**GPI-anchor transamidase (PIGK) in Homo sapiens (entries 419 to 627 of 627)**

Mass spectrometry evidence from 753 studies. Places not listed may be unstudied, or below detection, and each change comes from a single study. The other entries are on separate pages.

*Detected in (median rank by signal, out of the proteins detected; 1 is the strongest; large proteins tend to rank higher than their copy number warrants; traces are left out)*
- SK-N-BE(2) cells	#3800 of 6600 (2 studies, 3400 to 4300)
- NCI-H292 cells	#3600 of 6000 (1 study)
- white matter	#3900 of 6900 (1 study)
- OCI-AML2 cells	#3700 of 6100 (1 study)
- RKO cells	#3800 of 6500 (4 studies, 3100 to 4500)
- Panc-1 cells	#3900 of 6600 (5 studies, 2900 to 5900)
- UT-7 cells	#3700 of 5900 (1 study)
- jejunal mucosa	#3800 of 6400 (1 study)
- SNU-C5 cells (Homo sapiens with Escherichia coli)	#4600 of 9100 (1 study)
- bronchial epithelial cells (Homo sapiens with Severe acute respiratory syndrome coronavirus 2)	#3500 of 5400 (1 study)
- NCI-H1568 cells	#4100 of 7200 (1 study)
- testis	#3700 of 5700 (1 study)
- MelJuSo cells	#4000 of 6700 (1 study)
- SKM-1 cells	#3800 of 6000 (1 study)
- SW620 cells	#4000 of 6700 (2 studies, 3900 to 4100)
- bronchial epithelial cells (Homo sapiens with Severe acute respiratory syndrome-related coronavirus)	#3600 of 5400 (1 study)
- HFFF-TERT fibroblasts (Homo sapiens with Human betaherpesvirus 5)	#4300 of 7800 (1 study)
- OCI-AML5 cells	#3800 of 5900 (1 study)
- iPSC-derived myoblasts	#3700 of 5700 (1 study)
- colorectal adenoma	#3500 of 5200 (2 studies, 3500 to 3600)
- SNU-C5 cells	#4400 of 8000 (1 study)
- A2780 cells	#4200 of 7300 (3 studies, 3300 to 4300)
- MIA PaCa-2 cells	#3900 of 6100 (6 studies, 3200 to 4700)
- EBC-1 cells	#4200 of 7100 (1 study)
- Jurkat cells	#4300 of 7500 (6 studies, 3400 to 4700)
- LM3 cells	#3600 of 5300 (1 study)
- SK-N-BE(2) cells (Homo sapiens with Human alphaherpesvirus 3)	#3700 of 5600 (1 study)
- low-grade serous ovarian carcinoma cell lines	#3700 of 5500 (1 study)
- temporal cortex	#3700 of 5300 (1 study)
- ovarian tumor	#4400 of 7300 (3 studies, 4000 to 4400)
- mesangial cells	#4200 of 6800 (1 study)
- kidney tubular epithelial cells	#4900 of 9200 (1 study)
- SK-MEL-2 cells	#4200 of 6600 (1 study)
- HPAC cells	#4100 of 6100 (1 study)
- lung	#5100 of 9800 (2 studies, 4000 to 6300)
- GP2d cells	#4100 of 6200 (1 study)
- blastocyst	#4000 of 5800 (1 study)
- pancreatic neuroendocrine neoplasm	#4400 of 7000 (1 study)
- LM2 cells	#4500 of 7400 (1 study)
- KCNR cells	#4900 of 8700 (1 study)
- urothelial cells	#4600 of 7500 (1 study)
- renal proximal tubular epithelial cells (Homo sapiens with BK polyomavirus)	#4600 of 7500 (1 study)
- urothelial cells (Homo sapiens with BK polyomavirus)	#4600 of 7500 (1 study)
- hippocampal graft (Homo sapiens with Mus musculus)	#4600 of 7600 (1 study)
- renal proximal tubular epithelial cells	#4600 of 7500 (1 study)
- Mast97 cells	#5000 of 8700 (1 study)
- 1BR3-hTERT cells	#4600 of 7400 (1 study)
- MCF7 and T47D cells	#4600 of 7400 (1 study)
- CD34+ hematopoietic stem/progenitor cells	#4500 of 7000 (1 study)
- kidney cortex	#4300 of 6200 (1 study)
- pancreatic tumor	#5000 of 8200 (2 studies, 4700 to 5200)
- iPSC-derived neuronal cells	#4900 of 7600 (1 study)
- U1 cells (Homo sapiens with Human immunodeficiency virus 1)	#4500 of 6400 (1 study)
- valve interstitial cells	#4900 of 7600 (1 study)
- fibroblasts (Homo sapiens with Murine respirovirus)	#4800 of 7300 (1 study)
- RC-K8 cells	#5000 of 7800 (1 study)
- mammary xenograft tumor (Homo sapiens with Mus musculus)	#5300 of 8300 (1 study)
- osteoblasts	#4900 of 7100 (1 study)
- head and neck squamous cell carcinoma tumor	#5600 of 9200 (1 study)
- lymphoma cell lines	#5700 of 9100 (1 study)
- MAST109 cells	#5800 of 8700 (1 study)

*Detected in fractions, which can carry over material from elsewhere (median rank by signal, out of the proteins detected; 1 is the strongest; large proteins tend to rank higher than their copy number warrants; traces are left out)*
- HEK293T cells, REEP5-positive ER membrane vesicles	#220 of 3700 (1 study)
- HEK293T cells, SEC61b-positive ER membrane vesicles	#240 of 1700 (1 study)
- glioblastoma cells, mitochondria-associated membranes	#500 of 7500 (1 study)
- PNT2 cells, membranes	#350 of 3000 (1 study)
- SH-SY5Y cells, cell surface	#400 of 2300 (1 study)
- lung adenocarcinoma cell lines, membranes	#430 of 2200 (1 study)
- NB-EBC1 cells, plasma membrane	#680 of 5000 (1 study)
- SK-BR-3 cells, membranes	#510 of 2500 (1 study)
- MM.1S cells, cell surface	#570 of 2900 (1 study)
- HCT116 cells, nucleus	#750 of 4700 (1 study)
- RPMI 8226 cells, cell surface	#620 of 2900 (2 studies, 490 to 740)
- hippocampus, lysis buffer extract	#790 of 4300 (1 study)
- SHEP21N cells, membranes	#700 of 3200 (1 study)
- Caco-2 cells, membranes	#680 of 2600 (1 study)
- AMO-1 cells, cell surface	#780 of 3300 (2 studies, 590 to 980)
- L363 cells, cell surface	#780 of 3000 (1 study)
- rhabdomyosarcoma cells, membranes	#1000 of 4500 (1 study)
- umbilical vein endothelial cells, mitochondria	#830 of 2900 (1 study)
- IMR-5 cells, plasma membrane	#1000 of 4500 (1 study)
- myoblasts, membranes	#860 of 3000 (1 study)
- brain white matter, myelin	#1100 of 4600 (1 study)
- NLF cells, plasma membrane	#1100 of 4300 (1 study)
- HEK293T cells, microsomes	#1300 of 6400 (1 study)
- HEK293F cells, microsomes	#1000 of 3500 (1 study)
- U2OS cells, mitochondria-enriched membranes	#1100 of 3900 (1 study)
- NGP cells, plasma membrane	#1300 of 5500 (1 study)
- neuroblastoma xenograft, plasma membrane	#1200 of 4300 (1 study)
- NBL-S cells, plasma membrane	#1300 of 4800 (1 study)
- SH-SY5Y cells, plasma membrane	#1400 of 4600 (1 study)
- metastatic melanoma tissue, extracellular vesicles	#1600 of 6000 (1 study)
- A549 cells, early endosomes (Homo sapiens with Influenza A virus)	#2000 of 7400 (1 study)
- engineered vascular tissue, ECM-enriched extract (guanidine)	#2100 of 7800 (1 study)

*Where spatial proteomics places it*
- endoplasmic reticulum	U2OS cells, Flp-In 293 cells, MRC-5 cells, liver, HEK293 cells, SGBS adipocytes, THP-1 cells, iNeurons, CFBE41o- cells, A549 cells

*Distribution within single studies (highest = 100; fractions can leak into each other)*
- thyroid cancer cells 100, upper aerodigestive tract cancer cell lines 88, urinary tract cancer cells 82, central nervous system cancer cell lines 79, down to haematopoietic and lymphoid cancer cell lines 37
- HL-60 cells 100, ML-2 cells 61, THP-1 cells 56, ME-1 cells 54, down to SD-1 cells 14
- SK-MEL-3 cells 100, RPMI-7951 cells 88, SH-4 cells 67, SK-MEL-1 cells 47, down to A375 cells 41
- fractions of trophectoderm stem cells: nanovesicles 100, whole 42, extracellular vesicles 38
- PLC/PRF/5 cells 100, HLF cells 66, SNU-182 cells 62, HepG2 cells 52, down to PH5CH hepatocytes 32
- SW1990 cells 100, AsPC-1 cells 89, HPAC cells 61, PANC-1 cells 56, down to Panc 10.05 cells 20
- PLC/PRF/5 cells 100, HLF cells 65, SNU-182 cells 62, HepG2 cells 52, down to PH5CM-LTb1 cells 21
- KURAMOCHI cells 100, CaOV3 cells 87, IGROV1 cells 57, NIH:OVCAR-3 cells 56, down to ES-2 cells 43
- fractions of HEK293T cells: REEP5-positive ER membrane vesicles 100, microsomes 11, whole 3
- fractions of HEK293T cells: SEC61b-positive ER membrane vesicles 100, microsomes 19, whole 11
- fractions of MDA-MB-231 cells: motile vesicles 100, blebbisomes 60, large extracellular vesicles 57, small extracellular vesicles 3

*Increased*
- human 1BR3-hTERT immortalized fibroblasts | 6 Gy irradiation (48 h) vs untreated, in PBRM1 knockout cells | 1.4-fold (n=2)
- human 22Rv1 prostate cancer cells | long-term zinc treatment vs untreated | 1.8-fold (n=3)
- adrenal gland tissue from children | adrenocortical tumour vs normal adrenal tissue | 1.6-fold (n=32)
- extracellular vesicles isolated from human amniotic fluid | term vs second trimester gestation | 2.4-fold (n=6)
- human bone marrow-derived mesenchymal stromal cells expanded in culture | adipogenic differentiation (14 days) vs undifferentiated | 1.9-fold (n=5)
- human cerebral organoids derived from stem cells | day 25 vs day 0 of differentiation | 1.3-fold (n=4)
- cultured human cells (FamC set) | Torin plus ATR inhibitor vs Torin alone | 1.4-fold (n=4)
- human HEK293T cells | MG132 vs DMSO in complete medium | 3.3-fold (n=4)
- human HL-60 acute myeloid leukemia cells | venetoclax-azacitidine resistant subline vs parental | 1.5-fold (n=4)
- human hiPSC-derived Ngn2-induced neurons vs human hiPSCs | Ngn2-induced neurons (18 days) vs hiPSCs | 3.1-fold (n=2)
- H9 human embryonic stem cells differentiating into induced neurons by NGN2 induction | day 6 vs day 0 of neuronal differentiation | 1.5-fold (n=2)
- H9 human embryonic stem cells differentiating into induced neurons by NGN2 induction | day 8 vs day 0 of neuronal differentiation | 1.3-fold (n=2)
- H9 human embryonic stem cells differentiating into induced neurons by NGN2 induction | day 12 vs day 0 of neuronal differentiation | 1.4-fold (n=2)
- human iPSC-derived cardiomyocytes | day 60 vs day 5 of maturation, cTnC D65A mutant | 1.9-fold (n=3)
- human induced pluripotent stem cells differentiated into keratinocytes in culture | day 17 of differentiation vs day 0 | 2-fold (n=5)
- human KOLF2.1J iPSCs differentiated into neurons in culture | day 3 of neuronal differentiation vs undifferentiated iPSCs | 2.1-fold (n=5)
- human KOLF2.1J iPSCs differentiated into neurons in culture | day 10 of neuronal differentiation vs undifferentiated iPSCs | 1.9-fold (n=5)
- human KOLF2.1J iPSCs differentiated into neurons in culture | day 14 of neuronal differentiation vs undifferentiated iPSCs | 1.7-fold (n=5)
- human KOLF2.1J iPSCs differentiated into neurons in culture | day 21 of neuronal differentiation vs undifferentiated iPSCs | 3.4-fold (n=5)
- human KOLF2.1J iPSCs differentiated into neurons in culture | day 28 of neuronal differentiation vs undifferentiated iPSCs | 2.3-fold (n=5)
- human Ff-I01 iPSCs differentiated into hepatocyte-like cells in 2D culture | day 4 of differentiation vs day 0 iPSCs | 1.7-fold (n=2)
- human Ff-I01 iPSCs differentiated into hepatocyte-like cells in 2D culture | day 7 of differentiation vs day 0 iPSCs | 2-fold (n=3)
- human Ff-I01 iPSCs differentiated into hepatocyte-like cells in 2D culture | day 9 of differentiation vs day 0 iPSCs | 2.1-fold (n=3)
- human Ff-I01 iPSCs differentiated into hepatocyte-like cells in 2D culture | day 11 of differentiation vs day 0 iPSCs | 2.4-fold (n=3); this study has 3 more such comparisons
- human Jurkat T cells | activation for 18 h vs unstimulated | 1.6-fold (n=3)
- immortalized human KM155C25 skeletal muscle satellite cells | differentiation day 3 (72 h) vs proliferating myoblasts (day -1) | 1.4-fold (n=3)
- immortalized human KM155C25 skeletal muscle satellite cells | differentiation day 4 (96 h) vs proliferating myoblasts (day -1) | 1.6-fold (n=3)
- human LNCaP cells | compound T (48 h) vs DMSO | 1.6-fold (n=3)
- human LUHMES cells differentiated towards neurons in culture | day 15 of differentiation vs day 0, wild type | 1.7-fold (n=3)
- human PC-3 prostate cancer cells | long-term zinc treatment vs untreated | 2-fold (n=3)
- human ReNcell neural stem cells differentiated into neurons | day 8 vs day 0 of neuronal induction, 2D culture | 1.7-fold (n=2)
- human ReNcell neural stem cells differentiated into neurons | day 18 vs day 0 of neuronal induction, 2D culture | 1.7-fold (n=2)
- human ReNcell neural stem cells differentiated into neurons | day 8 vs day 0 of neuronal induction, 3D culture | 1.6-fold (n=2)
- human ReNcell neural stem cells differentiated into neurons | day 18 vs day 0 of neuronal induction, 3D culture | 1.7-fold (n=2)
- human SH-SY5Y neuroblastoma cells | differentiated vs undifferentiated, wild type | 1.6-fold (n=3)
- human SH-SY5Y neuroblastoma cells | retinoic acid in 10% FBS for 6 days vs undifferentiated | 5.5-fold (n=3)
- human SH-SY5Y neuroblastoma cells | retinoic acid then retinoic acid plus TPA in 10% FBS for 6 days vs undifferentiated | 6.5-fold (n=3)
- human SH-SY5Y neuroblastoma cells | retinoic acid then retinoic acid plus TPA in 3% FBS for 6 days vs undifferentiated | 3.7-fold (n=3)
- human SH-SY5Y neuroblastoma cells | differentiation for 10 days vs undifferentiated, wild type | 1.8-fold (n=3)
- PMA-differentiated human THP-1 macrophages | MVA infection (12 h) vs mock-infected (12 h) | 1.6-fold (n=2)
- PMA-differentiated human THP-1 macrophages | MVA infection with cytosine arabinoside (12 h) vs mock-infected (12 h) | 1.5-fold (n=2)

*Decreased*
- human A549 lung adenocarcinoma cells pre-treated with interferon alpha | RTCB knockout vs non-targeting control, both pre-treated with interferon alpha | quantified only in NTC control (n=4)
- primary B cells isolated from human peripheral blood and cultured | EBV infection (4 days) vs uninfected | 1.5-fold (n=3)
- circulating blood neutrophils from adult humans | ARDS survivors (3-6 months after admission) vs healthy controls | 3.1-fold (n=8)
- engineered cardiac microtissues from human embryonic stem cell-derived cardiomyocytes and fibroblasts | hESC-macrophage engraftment vs no macrophages, day 3 | 1.7-fold (n=7)
- human cerebral organoids derived from stem cells | day 120 vs day 0 of differentiation | 1.3-fold (n=4)
- human HEK293 Flp-In T-REx cells | ATP5MG-tFT vs ILE-Deg-tFT expression | 1.6-fold (n=4)
- human HEK293 cells | COX6B1 knockout vs wild type | 1.6-fold (n=3)
- human HT-29 colorectal adenocarcinoma cells | 25 µM mitragynine (24 h) vs DMSO vehicle | 1.5-fold (n=5)
- human Huh7.5 hepatoma cells transduced with lentivirus | dengue virus 2 infection vs mock, in empty-vector control cells | 1.7-fold (n=5)
- fresh-frozen tumour tissue from patients with liver or bile duct cancers | hepatocellular carcinoma vs intrahepatic cholangiocarcinoma on normal liver | 1.9-fold (n=6)
- human LNCaP prostate cancer cells vs human RWPE-1 benign prostate epithelial cells | LNCaP prostate cancer cells vs benign RWPE-1 cells, both in MEM | 1.6-fold (n=3)
- human MCF-7 breast cancer cells FACS-sorted from 3D spheroids | co-culture with neural progenitor cells vs spheroids alone | 1.4-fold (n=4)
- human PC3 prostate cancer cells vs human RWPE-1 benign prostate epithelial cells | PC3 prostate cancer cells vs benign RWPE-1 cells, both in MEM | 1.6-fold (n=3)
- human PC-3 prostate cancer cells | β-boswellic acid (50 µM, 48 h) vs untreated | 1.5-fold (n=3)
- human SKOV3-IP1 ovarian cancer cells | 500 nM decitabine vs untreated | 1.7-fold (n=3)
- primary human umbilical vein endothelial cells (HUVEC) | 1 mM glyoxal (48 h) vs untreated | 2-fold (n=4)

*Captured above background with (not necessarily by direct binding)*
- anti-HA pull-downs of ER-enriched post-mitochondrial fractions from human A549 cells | calnexin-HA pull-down vs untagged-cell pull-down, mock-infected | quantified only in CNX-HA mock (n=6)
- anti-FLAG pull-downs from human cells expressing FLAG-tagged constructs | RP11-433J24.5 microprotein pull-down vs FLAG control | quantified only in RP11-433J24.5 bait (n=3)
- neutravidin pull-downs of clicked probe-labeled proteins from human epithelial cancer cells | x-alk-TA probe with UV vs without UV | 2.6-fold (n=4)
- streptavidin pull-downs of BioID-labelled proteins from human Flp-In T-REx 293 cells | PIH1D1 BioID vs EGFP BioID, starvation | quantified only in PIH1D1 starved (n=3)
- streptavidin pull-downs of BioID-labelled proteins from human Flp-In T-REx 293 cells | RPAP3 BioID vs EGFP BioID, with FBS | quantified only in RPAP3 FBS (n=3)
- streptavidin pull-downs of BioID-labelled proteins from human Flp-In T-REx 293 cells | RPAP3 BioID vs EGFP BioID, starvation | quantified only in RPAP3 starved (n=3)
- streptavidin pull-downs of BioID-labelled proteins from human Flp-In T-REx 293 cells | UXT BioID vs EGFP BioID, with FBS | quantified only in UXT FBS (n=3)
- streptavidin pull-downs of BioID-labelled proteins from human Flp-In T-REx 293 cells | UXT BioID vs EGFP BioID, starvation | quantified only in UXT starved (n=3)
- anti-V5 nanobody pull-downs from Toxoplasma gondii ME49-infected human foreskin fibroblasts | V5-MOSPD2 pull-down vs untagged control pull-down | quantified only in V5-MOSPD2 bait (n=2)
- anti-HA pull-downs from human glioblastoma cells | CD47 pull-down vs control vector | 2.3-fold (n=3)
- anti-FLAG pull-downs from human HaCaT keratinocytes expressing FLAG-tagged dengue virus envelope protein | wild-type envelope pull-down vs control pull-down | 6.5-fold (n=3)
- anti-FLAG pull-downs from human HaCaT keratinocytes expressing FLAG-tagged dengue virus envelope protein | E273T envelope pull-down vs control pull-down | 8.5-fold (n=3)
- Strep-Tactin pull-downs from human HEK293 Jump-In cells expressing Strep-HA tagged bait | SLC6A8 wild-type pull-down vs GFP alone | quantified only in SLC6A8 WT (n=2)
- anti-FLAG pull-downs from human HEK293T cells | FLAG-SCRIB pull-down vs control pull-down | 6.6-fold (n=9)
- streptavidin pull-downs from human HEK293T cells transiently expressing BirA* fusion proteins | BirA*-LSD1 pull-down vs BirA*-NLS | 3-fold (n=3)
- streptavidin pull-downs from human HEK293T cells transiently expressing BirA* fusion proteins | BirA*-PHF21A pull-down vs BirA*-NLS | 4.2-fold (n=3)
- anti-GFP BiCAP pull-downs from human HEK293T cells co-expressing V1 and V2 constructs | FAM134B BiCAP pull-down vs control vector pull-down | 4.1-fold (n=3)
- anti-GFP BiCAP pull-downs from human HEK293T cells co-expressing V1 and V2 constructs | FAM134B BiCAP pull-down vs control vector pull-down, both with Torin 1 | 7.1-fold (n=3)
- streptavidin pull-downs of biotinylated proteins from human HEK293T cells transiently expressing APEX2 fusion proteins | GPER1-APEX2 proximity labelling vs APEX2-NES control | 5.3-fold (n=3)
- streptavidin pull-downs of biotinylated proteins from human HEK293T cells transiently expressing APEX2 fusion proteins | GPER1-APEX2 with estradiol vs APEX2-NES control | 5.1-fold (n=3)
- anti-FLAG pull-downs from human HEK293T cells co-expressing PLD3 and FICD | PLD3-FLAG pull-down vs untagged PLD3 control | 15-fold (n=3)
- anti-myc pull-downs from human HEK293T cells | EMC1-myc (Bpa variants) pull-down vs empty vector control | 8.7-fold (n=4)
- anti-FLAG pull-downs from human Huh7 cells expressing FLAG-tagged dengue virus envelope protein | wild-type envelope pull-down vs control pull-down | 9.8-fold (n=3)
- anti-FLAG pull-downs from human Huh7 cells expressing FLAG-tagged dengue virus envelope protein | E273T envelope pull-down vs control pull-down | 8.1-fold (n=3)
- GFP-Trap pull-downs from lentivirally transduced human HUVECs | mEGFP-SEC22B pull-down vs mEGFP alone pull-down | 9.5-fold (n=3)
- anti-GFP pull-downs from human MCF-7 cells overexpressing GFP-tagged proteins vs anti-GFP pull-downs from human MCF-7 cells overexpressing GFP | GFP-TSPN6 pull-down vs GFP alone | quantified only in GFP-TSPN6 (n=4)
- biotin-azide Neutravidin pull-downs of photo-crosslinked probe-labelled proteins from human SJSA-1 cells | OB-b3 probe (1 µM) vs null probe (20 µM) | quantified only in OB-b3 probe (n=4)
- biotin-azide Neutravidin pull-downs of photo-crosslinked probe-labelled proteins from human SJSA-1 cells | OP-1 probe (10 µM) vs null probe (20 µM) | quantified only in OP-1 probe (n=4)
- biotin-azide Neutravidin pull-downs of photo-crosslinked probe-labelled proteins from human SJSA-1 cells | PP-2 probe (5 µM) vs null probe (20 µM) | quantified only in PP-2 probe (n=4)
- streptavidin-type (NeutrAvidin) enrichment of probe-labelled proteins from human SJSA-1 cells | OB-b3 probe vs parent compound OB-b alone | quantified only in probe (n=4)
- StcE E447D mucin pull-downs from human SK-BR-3 breast cancer cell lysate vs human SK-BR-3 breast cancer cell lysate | StcE E447D pull-down vs unenriched lysate | 88-fold (n=3)
- BioID proximity-labelled proteins from human T-REx HEK293 cells | NS4A BioID vs negative control | 4.6-fold (n=4)
- anti-GFP pull-downs from human U2OS cells | GFP-FAM134B pull-down vs GFP alone | quantified only in FAM134B DMSO (n=3)
- APEX2 proximity-labelling streptavidin pull-downs from human U2OS Flp-In T-REx cells expressing mitochondria-anchored FRB-FIS1 | APEX2-ULK1-K46I vs APEX2 alone, both tethered to mitochondria | 3-fold (n=3)

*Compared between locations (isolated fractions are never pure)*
- Homo sapiens CD4+ T cells | membrane/organelle fraction vs cytosol, resting cells | 5.1-fold higher (n=3)
- cortical brain tissue of healthy adult humans | isolated cerebral vessels vs bulk cortical tissue | 5.9-fold higher (n=4)
- Homo sapiens | fibroblasts vs embryonic stem cells | 1.8-fold higher (n=3)
- Homo sapiens | foreskin fibroblasts vs HS980 embryonic stem cells | 1.3-fold higher (n=3)
- human HEK293T cells expressing cleavable epitope-tagged REEP5 | microsomes vs cell lysate | 3-fold higher (n=3)
- human HEK293T cells expressing cleavable epitope-tagged SEC61b | microsomes vs cell lysate | 1.5-fold higher (n=3)
- Homo sapiens | hepatic stellate cells vs hepatocytes | 5.1-fold higher (n=3)
- Homo sapiens | HepG2 cells vs PH5CH hepatocytes | 1.6-fold higher (n=3)
- Homo sapiens | KURAMOCHI vs OVSAHO cells | 2.2-fold higher (n=6)
- Homo sapiens | KURAMOCHI vs NIHOVCAR3 cells | 1.7-fold higher (n=6)
- extracellular vesicles from human MDA-MB-231 breast cancer cells | MoVes vs small EVs | 38-fold higher (n=3)
- human neural stem cells | nucleus vs cytosol | 1.7-fold higher (n=4)
- Homo sapiens | SCC-25 cells vs HSC-6 cells | 1.6-fold lower (n=3)